## Coiled-coil domain-containing protein 77 (CCDC77), Homo sapiens

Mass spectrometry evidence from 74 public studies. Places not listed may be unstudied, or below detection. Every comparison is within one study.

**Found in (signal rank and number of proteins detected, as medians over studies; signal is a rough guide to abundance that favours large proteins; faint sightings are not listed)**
• peripheral blood leukemia cells	no. 130 of 5600 (2 studies, 83 to 170)
• MO3.13 cells	no. 1100 of 2000 (1 study)
• sperm	no. 3100 of 6800 (2 studies, 2800 to 3400)
• SEM cells	no. 3400 of 8100 (1 study)
• pelvis bone marrow	no. 2900 of 5500 (1 study)
• NT2-D1 cells	no. 3100 of 5000 (1 study)
• embryoid bodies	no. 4300 of 9500 (1 study)
• skull bone marrow	no. 2900 of 4300 (1 study)
• HCT116 cells	no. 4700 of 11000 (1 study)
• vertebra bone marrow	no. 3400 of 5400 (1 study)
• OCI-Ly1 cells	no. 4100 of 7900 (1 study)
• BT-549 cells	no. 4000 of 7200 (2 studies, 3500 to 4500)
• KBM-7 cells	no. 4200 of 7500 (1 study)
• NALM-6 cells	no. 4300 of 8100 (1 study)
• MD55A3 cells	no. 4200 of 7700 (1 study)
• pelvis	no. 3700 of 5400 (1 study)
• Jurkat cells	no. 4300 of 7100 (2 studies, 4200 to 4300)
• HEK293 cells	no. 4900 of 8900 (3 studies, 4700 to 5800)
• iPSC-derived dopaminergic neurons	no. 4900 of 8800 (1 study)
• NB1 cells	no. 4300 of 6700 (1 study)
• K562 cells	no. 4600 of 7600 (4 studies, 3900 to 5500)
• 22Rv1 cells	no. 4600 of 7300 (1 study)
• KM12SM cells	no. 4500 of 6700 (1 study)
• D283 Med cells	no. 5500 of 9600 (1 study)
• cancer cell lines	no. 4800 of 7300 (1 study)
• HFFF-TERT fibroblasts (Homo sapiens with Human betaherpesvirus 5)	no. 5000 of 7800 (1 study)
• HEK293T cells	no. 5000 of 7600 (3 studies, 3500 to 6500)
• induced pluripotent stem cells	no. 5100 of 7700 (4 studies, 4800 to 6200)
• LS180 cells	no. 6000 of 11000 (1 study)
• Flp-In T-REx 293 cells	no. 5300 of 8300 (1 study)
• T-REx-293 cells	no. 5500 of 8900 (1 study)
• iPSC-derived cardiomyocytes	no. 6200 of 11000 (1 study)
• SH-SY5Y cells	no. 5700 of 9400 (1 study)
• T-ALL cells	no. 5100 of 7500 (1 study)
• 1321N1 cells	no. 6300 of 11000 (1 study)
• CD4+ T cells	no. 5400 of 7700 (1 study)
• JJN-3 cells	no. 5600 of 8400 (1 study)
• NCI-H929 cells	no. 5700 of 8500 (1 study)
• LPS141 cells	no. 5700 of 8200 (1 study)
• Huh7 cells	no. 6600 of 11000 (1 study)
• foreskin fibroblasts	no. 6100 of 8800 (1 study)
• SK-MEL-28 cells	no. 7400 of 11000 (1 study)

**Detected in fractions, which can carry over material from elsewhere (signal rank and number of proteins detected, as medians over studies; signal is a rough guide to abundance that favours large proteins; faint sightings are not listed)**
• KE-37 cells, centrosomes	no. 430 of 3000 (1 study)
• HEK293 cells, polysome fractions 11-20	no. 650 of 2300 (1 study)

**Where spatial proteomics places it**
• Golgi apparatus, including endosome and lysosome	HCC827 cells, MCF7 cells, NCI-H322 cells
• centrosome	HEK293 cells

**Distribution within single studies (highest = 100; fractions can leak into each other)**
• HCC1187 cells 100, BT-549 cells 62, HCC1937 cells 56, HCC1569 cells 36, down to LCC2 cells 21
• SUM149PT cells 100, HCC1419 cells 68, HCC1143 cells 58, CAL-51 cells 54, down to MDA-MB-157 cells 44
• HCC1937 cells 100, BT-549 cells 92, HCC1599 cells 35, MDA-MB-231 cells 34, down to SUM185PE cells 26

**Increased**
• MG132 vs DMSO in complete medium — human HEK293T cells — 2.8x (n=4)
• elesclomol with CuCl2 vs vehicle (DMSO) — human HT-1080 fibrosarcoma cells — 1.7x (n=3)
• iPSC 201B7 vs parental dermal fibroblasts — human induced pluripotent stem cells 201B7 vs human dermal fibroblasts HDF1388 in culture — quantified only in iPSC (n=3)
• chronic BRAF-inhibitor resistant vs parental, both DMSO-treated — human K029A melanoma cells — 1.4x (n=3)
• pitavastatin plus GGPP vs pitavastatin alone, in BRAF-inhibitor resistant cells — human K029A melanoma cells — 1.7x (n=3)
• CL1-5 cell line vs CL1-0 cell line — membrane proteins from human lung adenocarcinoma cell lines — quantified only in CL1-5 (n=3)
• tRNALeu(TAA) transfection vs no tRNA, both with 100 nM camptothecin — human TOV-112D ovarian cancer cells treated with transfection reagent — 1.9x (n=3)

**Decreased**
• riboflavin-deficient vs 1 µM riboflavin medium, 144 h — human A375 melanoma cells — 1.8x (n=5)
• CB039 (24 h) vs DMSO — human HCT-116 colon cancer cells — 1.7x (n=4)
• narciclasine (24 h) vs DMSO — human HMC3 microglial cells — 2.7x (n=3)
• Ngn2-induced neurons (18 days) vs hiPSCs — human hiPSC-derived Ngn2-induced neurons vs human hiPSCs — 13x (n=2)
• day 7 of neuronal induction vs undifferentiated iPSCs — human iPSC-derived cells carrying doxycycline-inducible NGN2, cultured feeder-free — quantified only in iPSC (n=3)
• iPSC-derived endothelial cells (day 21) vs undifferentiated iPSCs — human iPSC-derived endothelial cells vs human induced pluripotent stem cells — quantified only in iPSC (n=3)
• day 17 of differentiation vs day 0 — human induced pluripotent stem cells differentiated into keratinocytes in culture — quantified only in Day 0 (n=5)
• day 3 of neuronal differentiation vs undifferentiated iPSCs — human KOLF2.1J iPSCs differentiated into neurons in culture — 1.9x (n=5)
• day 7 of neuronal differentiation vs undifferentiated iPSCs — human KOLF2.1J iPSCs differentiated into neurons in culture — 5.1x (n=5)
• day 10 of neuronal differentiation vs undifferentiated iPSCs — human KOLF2.1J iPSCs differentiated into neurons in culture — quantified only in day 0 (n=5)
• day 14 of neuronal differentiation vs undifferentiated iPSCs — human KOLF2.1J iPSCs differentiated into neurons in culture — quantified only in day 0 (n=5)
• day 21 of neuronal differentiation vs undifferentiated iPSCs — human KOLF2.1J iPSCs differentiated into neurons in culture — quantified only in day 0 (n=5)
• day 4 of differentiation vs day 0 iPSCs — human Ff-I01 iPSCs differentiated into hepatocyte-like cells in 2D culture — 2.2x (n=2)
• day 11 of differentiation vs day 0 iPSCs — human Ff-I01 iPSCs differentiated into hepatocyte-like cells in 2D culture — 2.4x (n=3)
• day 13 of differentiation vs day 0 iPSCs — human Ff-I01 iPSCs differentiated into hepatocyte-like cells in 2D culture — 3x (n=3)
• day 21 of differentiation vs day 0 iPSCs — human Ff-I01 iPSCs differentiated into hepatocyte-like cells in 2D culture — 3.7x (n=3)
• pitavastatin (24 h) vs DMSO, in BRAF-inhibitor resistant cells — human K029A melanoma cells — 1.9x (n=3)
• pitavastatin (24 h) vs DMSO, in LacZ-expressing cells — chronically BRAF-inhibitor adapted human K029A melanoma cells — 1.7x (n=3)
• palbociclib (7 days) vs DMSO, serum-free medium for the last 24 h — human MDA-MB-231 breast cancer cells — 1.3x (n=3)
• JPH203 vs untreated — human MIA PaCa-2 pancreatic cancer cells — 1.8x (n=3)
• E14 (1 µM, 18 h) vs DMSO — human MM.1S multiple myeloma cells — 2.4x (n=4)
• differentiation for 10 days vs undifferentiated, wild type — human SH-SY5Y neuroblastoma cells — 4.9x (n=3)
• hypoxia vs normoxia, both at pH 6.4 — human SW1222 colorectal cancer cells — 1.9x (n=3)
• acidic pH 6.4 vs pH 7.4, both in hypoxia — human SW1222 colorectal cancer cells — 1.6x (n=3)

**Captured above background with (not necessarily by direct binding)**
• ADAR1 p110 wild-type bait vs GFP control bait, no interferon — tagged-bait pull-downs from human Flp-In T-REx 293 cells — quantified only in p110 WT untreated (n=3)
• full-length RNPS1-UltraID vs NLS-UltraID control — streptavidin pull-downs of biotinylated proteins from human HEK293 Flp-In T-REx cells expressing Myc-UltraID constructs — quantified only in RNPS1 full-length (n=4)
• EGFP-MAST1 truncation mast27 pull-down vs EGFP alone — GFP-Trap pull-downs from human HEK293 cells overexpressing EGFP-tagged constructs — quantified only in MAST1 trunc 27 (n=3)
• EGFP-MAST1 truncation mast116 pull-down vs EGFP alone — GFP-Trap pull-downs from human HEK293 cells overexpressing EGFP-tagged constructs — quantified only in MAST1 trunc 116 (n=3)
• EGFP-MAST1 truncation mast168 pull-down vs EGFP alone — GFP-Trap pull-downs from human HEK293 cells overexpressing EGFP-tagged constructs — quantified only in MAST1 trunc 168 (n=3)
• N-terminal BirA-PAX3-FOXO1 proximity labelling vs BirA alone — streptavidin pull-downs of biotinylated proteins from human HEK293T cells — quantified only in N-BirA PAX3-FOXO1 (n=4)
• C-terminal BirA-PAX3-FOXO1 proximity labelling vs BirA alone — streptavidin pull-downs of biotinylated proteins from human HEK293T cells — quantified only in C-BirA PAX3-FOXO1 (n=4)
• RNF4-TULIP2 pull-down vs RNF4-TULIP2-ΔGG pull-down — Ni-NTA pull-downs of RNF4-TULIP2 constructs from human U2OS cells — quantified only in RNF4-TULIP2 (n=2)

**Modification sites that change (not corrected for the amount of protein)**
• S210 phosphorylation (Q9BR77): okadaic acid vs untreated — human retinal pigment epithelial cells — 1.7x higher (n=3)